## Cerebrospinal fluid proteome of isotype-treated APP-SAA knock-in mice (1 to 242 of 1940)

Cerebrospinal fluid was collected at the end of the experiment from APP-SAA knock-in mice. In these mice the mouse amyloid precursor protein gene carries a humanized amyloid-β sequence with three familial Alzheimer's mutations, so amyloid plaques develop with age. The mice also carry a human transferrin receptor knock-in that was not studied here. From about 4.5 to 8.5 months of age they received weekly intraperitoneal injections of a control antibody against human HER2, a target that does not exist in mice, which serves as the isotype control for anti-amyloid immunotherapy.

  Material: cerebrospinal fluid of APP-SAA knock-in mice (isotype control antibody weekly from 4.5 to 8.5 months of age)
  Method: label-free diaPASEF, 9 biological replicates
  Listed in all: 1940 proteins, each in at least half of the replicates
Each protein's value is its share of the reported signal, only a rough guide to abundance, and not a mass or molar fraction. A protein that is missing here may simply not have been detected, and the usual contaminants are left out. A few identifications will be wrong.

| gene name | protein | amount (%) | detected in |
| --- | --- | --- | --- |
| Alb | Albumin | 4.3 | 9/9 |
| Ptgds | Prostaglandin-H2 D-isomerase | 4.3 | 9/9 |
| Apoe | Apolipoprotein E | 3.3 | 9/9 |
| Tf | Serotransferrin | 2.9 | 9/9 |
| Serpina1a | Alpha-1-antitrypsin 1-1 | 2.7 | 9/9 |
| Ttr | Transthyretin | 2.4 | 9/9 |
| Sparcl1 | SPARC-like protein 1 | 2.3 | 9/9 |
| Cst3 | Cystatin-C | 2.3 | 9/9 |
| Enpp2 | Autotaxin | 2.3 | 9/9 |
| Apoa1 | Apolipoprotein A-I | 1.9 | 9/9 |
| Hpx | Hemopexin | 1.7 | 9/9 |
| Agt | Angiotensinogen | 1.6 | 9/9 |
| App | Amyloid-beta precursor protein | 1.6 | 9/9 |
| Clu | Clusterin | 1.5 | 9/9 |
| Serpina3k | Serine protease inhibitor A3K | 1.3 | 9/9 |
| Aplp1 | Amyloid beta precursor like protein 1 | 1.2 | 9/9 |
| Serpina3n | Serine protease inhibitor A3N | 1.2 | 9/9 |
| Apod | Apolipoprotein D | 1.1 | 9/9 |
| Serpina1d | Alpha-1-antitrypsin 1-4 | 1.1 | 9/9 |
| Chgb | Secretogranin-1 | 1.1 | 9/9 |
| Gc | Vitamin D-binding protein | 1.1 | 9/9 |
| Penk | Proenkephalin-A | 0.99 | 9/9 |
| Kng1 | Kininogen-1 | 0.96 | 9/9 |
| Cdh2 | Cadherin-2 | 0.93 | 9/9 |
| Apoa4 | Apolipoprotein A-IV | 0.92 | 9/9 |
| Serpinc1 | Antithrombin-III | 0.84 | 9/9 |
| Hexb | Beta-hexosaminidase subunit beta | 0.74 | 9/9 |
| Pcsk1n | ProSAAS | 0.71 | 9/9 |
| Scg3 | Secretogranin-3 | 0.66 | 9/9 |
| Chga | Chromogranin-A | 0.64 | 9/9 |
| Gsn | Gelsolin | 0.62 | 9/9 |
| Plg | Plasminogen | 0.61 | 9/9 |
| Gm2a | Ganglioside GM2 activator | 0.61 | 9/9 |
| Ahsg | Alpha-2-HS-glycoprotein | 0.6 | 9/9 |
| Vtn | Vitronectin | 0.59 | 9/9 |
| Cfd | Complement factor D | 0.58 | 9/9 |
| Vgf | Neurosecretory protein VGF | 0.51 | 9/9 |
| Nbl1 | Neuroblastoma suppressor of tumorigenicity 1 | 0.49 | 9/9 |
| Serpina1e | Alpha-1-antitrypsin 1-5 | 0.48 | 9/9 |
| Atp6ap1 | V-type proton ATPase subunit S1 | 0.47 | 9/9 |
| Serpina1b | Alpha-1-antitrypsin 1-2 | 0.46 | 9/9 |
| Pla2g7 | Platelet-activating factor acetylhydrolase | 0.42 | 9/9 |
| Scg5 | Neuroendocrine protein 7B2 | 0.41 | 9/9 |
| B2m | Beta-2-microglobulin | 0.41 | 9/9 |
| Yipf3 | Protein YIPF3 | 0.41 | 9/9 |
| Lyz2 | Lysozyme C-2 | 0.41 | 9/9 |
| Pltp | Phospholipid transfer protein | 0.41 | 9/9 |
| Spp1 | Osteopontin | 0.39 | 9/9 |
| SWISS-PROT:P13645 |  | 0.37 | 9/9 |
| C3 | Complement C3 | 0.37 | 9/9 |
| Sod1 | Superoxide dismutase [Cu-Zn] | 0.37 | 9/9 |
| Cpe | Carboxypeptidase E | 0.37 | 9/9 |
| Ighg3 | Immunoglobulin heavy constant gamma 3 | 0.36 | 9/9 |
| SWISS-PROT:P35908 |  | 0.35 | 9/9 |
| Psap | Prosaposin | 0.33 | 9/9 |
| Thy1 | Thy-1 membrane glycoprotein | 0.33 | 9/9 |
| Ctsb | Cathepsin B | 0.33 | 9/9 |
| Ntm | Neurotrimin | 0.32 | 9/9 |
| Scg2 | Secretogranin-2 | 0.31 | 9/9 |
| SWISS-PROT:P35527 |  | 0.31 | 9/9 |
| Rbp4 | Retinol-binding protein 4 | 0.31 | 9/9 |
| Mug1 | Murinoglobulin-1 | 0.3 | 9/9 |
| Ncam1 | Neural cell adhesion molecule 1 | 0.29 | 9/9 |
| Ctsd | Cathepsin D | 0.29 | 9/9 |
| C4b | Complement C4-B | 0.28 | 9/9 |
| Cp | Ceruloplasmin | 0.27 | 9/9 |
| A2m | Alpha-2-macroglobulin-P | 0.27 | 9/9 |
| Pkm | Pyruvate kinase PKM | 0.27 | 9/9 |
| Pik3ip1 | Phosphoinositide-3-kinase-interacting protein 1 | 0.26 | 9/9 |
| Nrcam | Neuronal cell adhesion molecule | 0.26 | 9/9 |
| Dkk3 | Dickkopf-related protein 3 | 0.26 | 9/9 |
| Serpinf2 | Alpha-2-antiplasmin | 0.25 | 9/9 |
| Cntn1 | Contactin-1 | 0.25 | 9/9 |
| Igfbp2 | Insulin-like growth factor-binding protein 2 | 0.24 | 9/9 |
| Pzp | Pregnancy zone protein | 0.24 | 9/9 |
| Ckb | Creatine kinase B-type | 0.24 | 9/9 |
| Hcrt | Hypocretin neuropeptide precursor | 0.22 | 9/9 |
| Serping1 | Plasma protease C1 inhibitor | 0.22 | 9/9 |
| Apoa2 | Apolipoprotein A-II | 0.22 | 9/9 |
| Ighg2b | Immunoglobulin heavy constant gamma 2B | 0.22 | 9/9 |
| Aplp2 | Amyloid beta precursor like protein 2 | 0.21 | 9/9 |
| Sparc | SPARC | 0.21 | 9/9 |
| Ighg2c | Immunoglobulin heavy constant gamma 2C | 0.21 | 9/9 |
| Nell2 | Protein kinase C-binding protein NELL2 | 0.2 | 9/9 |
| Nptxr | Neuronal pentraxin receptor | 0.2 | 9/9 |
| Cfh | Complement factor H | 0.19 | 9/9 |
| Ctsz | Cathepsin Z | 0.19 | 9/9 |
| Lsamp | Limbic system-associated membrane protein | 0.19 | 9/9 |
| Serpina6 | Corticosteroid-binding globulin | 0.19 | 9/9 |
| Ccn3 | CCN family member 3 | 0.19 | 9/9 |
| Omg | Oligodendrocyte-myelin glycoprotein | 0.18 | 9/9 |
| Clstn1 | Calsyntenin-1 | 0.18 | 9/9 |
| Inhca | Inhibitor of carbonic anhydrase | 0.18 | 9/9 |
| Nrxn3 | Neurexin-3 | 0.18 | 9/9 |
| Serpinf1 | Pigment epithelium-derived factor | 0.18 | 9/9 |
| Azgp1 | Zinc-alpha-2-glycoprotein | 0.18 | 9/9 |
| Igf2 | Insulin-like growth factor 2 | 0.17 | 9/9 |
| Serpind1 | Heparin cofactor 2 | 0.16 | 9/9 |
| Qsox1 | Sulfhydryl oxidase 1 | 0.16 | 9/9 |
| Bcan | Brevican core protein | 0.16 | 9/9 |
| Ecrg4 | Augurin | 0.16 | 9/9 |
| Orm1 | Alpha-1-acid glycoprotein 1 | 0.16 | 9/9 |
| Serpini1 | Neuroserpin | 0.16 | 9/9 |
| B4gat1 | Beta-1,4-glucuronyltransferase 1 | 0.15 | 9/9 |
| Pam | Peptidyl-glycine alpha-amidating monooxygenase | 0.15 | 9/9 |
| Sod3 | Extracellular superoxide dismutase [Cu-Zn] | 0.14 | 9/9 |
| Clstn3 | Calsyntenin-3 | 0.14 | 9/9 |
| Actbl2 | Beta-actin-like protein 2 | 0.14 | 9/9 |
| Fbln1 | Fibulin-1 | 0.14 | 9/9 |
| Csf1r | Macrophage colony-stimulating factor 1 receptor | 0.14 | 9/9 |
| Igfbp6 | Insulin-like growth factor-binding protein 6 | 0.14 | 9/9 |
| Ctsl | Procathepsin L | 0.14 | 9/9 |
| Apoh | Beta-2-glycoprotein 1 | 0.13 | 9/9 |
| Fetub | Fetuin-B | 0.13 | 9/9 |
| Ogn | Mimecan | 0.13 | 9/9 |
| Fn1 | Fibronectin | 0.13 | 9/9 |
| F2 | Prothrombin | 0.13 | 9/9 |
| Coch | Cochlin | 0.13 | 9/9 |
| Pmch | Pro-MCH | 0.12 | 9/9 |
| Cntn2 | Contactin-2 | 0.12 | 9/9 |
| Ldhb | L-lactate dehydrogenase B chain | 0.12 | 9/9 |
| Nicol1 | NELL2-interacting cell ontogeny regulator 1 | 0.12 | 9/9 |
| Tcn2 | Transcobalamin-2 | 0.12 | 9/9 |
| Fam3c | Protein FAM3C | 0.12 | 9/9 |
| Sorl1 | Sortilin-related receptor | 0.12 | 9/9 |
| Sez6l2 | Seizure 6-like protein 2 | 0.12 | 9/9 |
| Cfb | Complement factor B | 0.12 | 9/9 |
| Opcml | Opioid binding protein/cell adhesion molecule-like | 0.12 | 9/9 |
| Efemp1 | EGF-containing fibulin-like extracellular matrix protein 1 | 0.12 | 9/9 |
| Il1rap | Interleukin-1 receptor accessory protein | 0.11 | 9/9 |
| Afm | Afamin | 0.11 | 9/9 |
| Nptx1 | Neuronal pentraxin-1 | 0.11 | 9/9 |
| Cdh13 | Cadherin-13 | 0.11 | 9/9 |
| Actb/Actg1 | Actin, cytoplasmic 1 | 0.11 | 9/9 |
| Ptprz1 | Receptor-type tyrosine-protein phosphatase zeta | 0.11 | 9/9 |
| Itih2 | Inter-alpha-trypsin inhibitor heavy chain H2 | 0.11 | 9/9 |
| Sema7a | Semaphorin-7A | 0.11 | 9/9 |
| Cspg5 | Chondroitin sulfate proteoglycan 5 | 0.1 | 9/9 |
| Pcolce | Procollagen C-endopeptidase enhancer 1 | 0.1 | 9/9 |
| Reln | Reelin | 0.1 | 9/9 |
| Pglyrp1 | Peptidoglycan recognition protein 1 | 0.1 | 9/9 |
| Ighm | Immunoglobulin heavy constant mu | 0.1 | 9/9 |
| Dag1 | Dystroglycan 1 | 0.1 | 9/9 |
| Hrg | Histidine-rich glycoprotein | 0.1 | 9/9 |
| Pld3 | 5'-3' exonuclease PLD3 | 0.098 | 9/9 |
| Fabp3 | Fatty acid-binding protein, heart | 0.097 | 9/9 |
| Myoc | Myocilin | 0.097 | 9/9 |
| Negr1 | Neuronal growth regulator 1 | 0.096 | 9/9 |
| Pianp | PILR alpha-associated neural protein | 0.095 | 9/9 |
| Chl1 | Neural cell adhesion molecule L1-like protein | 0.094 | 9/9 |
| Gapdh | Glyceraldehyde-3-phosphate dehydrogenase | 0.094 | 9/9 |
| Igkc | Immunoglobulin kappa constant | 0.093 | 9/9 |
| Cfi | Complement factor I | 0.093 | 9/9 |
| Ces1c | Carboxylesterase 1C | 0.093 | 9/9 |
| Igfbp4 | Insulin-like growth factor-binding protein 4 | 0.093 | 9/9 |
| Ptprn2 | Receptor-type tyrosine-protein phosphatase N2 | 0.093 | 9/9 |
| Ecm1 | Extracellular matrix protein 1 | 0.092 | 9/9 |
| Epha4 | Ephrin type-A receptor 4 | 0.09 | 9/9 |
| Fga | Fibrinogen alpha chain | 0.089 | 9/9 |
| Cacna2d1 | Voltage-dependent calcium channel subunit alpha-2/delta-1 | 0.089 | 9/9 |
| Ly6h | Lymphocyte antigen 6H | 0.085 | 9/9 |
| Aldoa | Fructose-bisphosphate aldolase A | 0.084 | 9/9 |
| Ly86 | Lymphocyte antigen 86 | 0.084 | 9/9 |
| Ambp | Protein AMBP | 0.084 | 9/9 |
| Ctsa | Lysosomal protective protein | 0.083 | 9/9 |
| Pros1 | Vitamin K-dependent protein S | 0.082 | 9/9 |
| Selenop | Selenoprotein P | 0.081 | 9/9 |
| A1bg | Alpha-1B-glycoprotein | 0.08 | 8/9 |
| Fstl1 | Follistatin-related protein 1 | 0.077 | 9/9 |
| C1qb | Complement C1q subcomponent subunit B | 0.076 | 9/9 |
| Lum | Lumican | 0.074 | 9/9 |
| Col1a1 | Collagen alpha-1(I) chain | 0.074 | 9/9 |
| C6 | Complement component C6 | 0.072 | 9/9 |
| Basp1 | Brain acid soluble protein 1 | 0.07 | 9/9 |
| Lrrc4b | Leucine-rich repeat-containing protein 4B | 0.07 | 9/9 |
| Pebp1 | Phosphatidylethanolamine-binding protein 1 | 0.069 | 9/9 |
| Npc2 | NPC intracellular cholesterol transporter 2 | 0.069 | 9/9 |
| Extl2 | Exostosin-like 2 | 0.068 | 9/9 |
| Cpq | Carboxypeptidase Q | 0.068 | 9/9 |
| Aebp1 | Adipocyte enhancer-binding protein 1 | 0.067 | 9/9 |
| Ppia | Peptidyl-prolyl cis-trans isomerase A | 0.066 | 9/9 |
| Tnfrsf21 | Tumor necrosis factor receptor superfamily member 21 | 0.066 | 9/9 |
| Lbp | Lipopolysaccharide-binding protein | 0.065 | 9/9 |
| Prrt3 | Proline-rich transmembrane protein 3 | 0.065 | 9/9 |
| Psmb2 | Proteasome subunit beta type-2 | 0.065 | 9/9 |
| Fmod | Fibromodulin | 0.065 | 9/9 |
| Nrxn1 | Neurexin-1 | 0.064 | 9/9 |
| Gpr37 | Prosaposin receptor GPR37 | 0.062 | 9/9 |
| Eno1 | Alpha-enolase | 0.062 | 9/9 |
| Lcat | Phosphatidylcholine-sterol acyltransferase | 0.062 | 9/9 |
| Nrxn2 | Neurexin-2 | 0.061 | 9/9 |
| Ggh | Gamma-glutamyl hydrolase | 0.061 | 9/9 |
| Crtac1 | Cartilage acidic protein 1 | 0.06 | 9/9 |
| Nppc | C-type natriuretic peptide | 0.06 | 9/9 |
| Dcn | Decorin | 0.06 | 9/9 |
| Gpx3 | Glutathione peroxidase 3 | 0.06 | 9/9 |
| Ace | Angiotensin-converting enzyme | 0.06 | 9/9 |
| Fgg | Fibrinogen gamma chain | 0.059 | 9/9 |
| Vstm2a | V-set and transmembrane domain-containing protein 2A | 0.057 | 9/9 |
| Efnb3 | Ephrin-B3 | 0.057 | 9/9 |
| Metrn | Meteorin | 0.056 | 9/9 |
| Prnp | Major prion protein | 0.056 | 9/9 |
| Inafm2 | InaF motif containing 2 | 0.056 | 9/9 |
| Plxdc2 | Plexin domain-containing protein 2 | 0.056 | 9/9 |
| C1qa | Complement C1q subcomponent subunit A | 0.056 | 9/9 |
| Nucb1 | Nucleobindin-1 | 0.056 | 9/9 |
| Nfasc | Neurofascin | 0.055 | 9/9 |
| Lrg1 | Leucine-rich HEV glycoprotein | 0.053 | 9/9 |
| Igfbp3 | Insulin-like growth factor-binding protein 3 | 0.053 | 9/9 |
| Gpld1 | Phosphatidylinositol-glycan-specific phospholipase D | 0.053 | 9/9 |
| Cadm1 | Cell adhesion molecule 1 | 0.052 | 9/9 |
| Prdx6 | Peroxiredoxin-6 | 0.051 | 9/9 |
| Atp6ap2 | Renin receptor | 0.05 | 9/9 |
| Islr | Immunoglobulin superfamily containing leucine-rich repeat protein | 0.05 | 9/9 |
| Adam23 | Disintegrin and metalloproteinase domain-containing protein 23 | 0.049 | 9/9 |
| Cpb2 | Carboxypeptidase B2 | 0.049 | 9/9 |
| Slitrk1 | SLIT and NTRK-like protein 1 | 0.049 | 9/9 |
| Man1a1 | Mannosyl-oligosaccharide 1,2-alpha-mannosidase IA | 0.049 | 9/9 |
| Timp2 | Metalloproteinase inhibitor 2 | 0.049 | 9/9 |
| Nrn1 | Neuritin | 0.048 | 9/9 |
| Tmsb4x | Thymosin beta-4 | 0.048 | 9/9 |
| Cfhr2 | Complement factor H-related 2 | 0.047 | 9/9 |
| Ifnar2 | Interferon alpha/beta receptor 2 | 0.047 | 9/9 |
| Itih5 | Inter-alpha-trypsin inhibitor heavy chain H5 | 0.047 | 9/9 |
| Man2b1 | Lysosomal alpha-mannosidase | 0.046 | 9/9 |
| Clec3b | Tetranectin | 0.046 | 9/9 |
| Gpc1 | Glypican-1 | 0.046 | 9/9 |
| Tac1 | Protachykinin-1 | 0.046 | 9/9 |
| F5 | Coagulation factor V | 0.045 | 9/9 |
| Npdc1 | Neural proliferation differentiation and control protein 1 | 0.045 | 9/9 |
| Lman2 | Vesicular integral-membrane protein VIP36 | 0.044 | 9/9 |
| Hspa5 | Endoplasmic reticulum chaperone BiP | 0.044 | 9/9 |
| Serpina3m | Serine protease inhibitor A3M | 0.043 | 9/9 |
| Pdgfb | Platelet-derived growth factor subunit B | 0.043 | 9/9 |
| Celsr2 | Cadherin EGF LAG seven-pass G-type receptor 2 | 0.043 | 9/9 |
| Nxph1 | Neurexophilin-1 | 0.042 | 9/9 |
| Prg4 | Proteoglycan 4 | 0.042 | 9/9 |
| Trh | Pro-thyrotropin-releasing hormone | 0.042 | 9/9 |
| Olfm1 | Noelin | 0.042 | 9/9 |
| Mif | Macrophage migration inhibitory factor | 0.041 | 9/9 |
| Scrg1 | Scrapie-responsive protein 1 | 0.041 | 9/9 |
| Ywhaz | 14-3-3 protein zeta/delta | 0.041 | 9/9 |

Albumin, prostaglandin-H2 D-isomerase, apolipoprotein E, transferrin, transthyretin and cystatin C lead the list. This is a classic cerebrospinal fluid signature that mixes plasma-derived and brain-derived proteins. Neuronal secretory proteins (chromogranins, secretogranins, proenkephalin, VGF, ProSAAS) and the amyloid precursor protein with its relative APLP1 reflect release from brain tissue.